# NAE 22:0

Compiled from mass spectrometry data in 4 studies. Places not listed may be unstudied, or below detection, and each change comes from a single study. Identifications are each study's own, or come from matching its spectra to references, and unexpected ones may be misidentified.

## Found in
feces (Mus musculus); 1 study
blood serum (Mus musculus); 1 study
lung (Mus musculus); 1 study
hippocampus (Rattus norvegicus); 1 study
gastrocnemius muscle (Rattus norvegicus); 1 study
heart (Rattus norvegicus); 1 study
lung (Rattus norvegicus); 1 study
liver (Rattus norvegicus); 1 study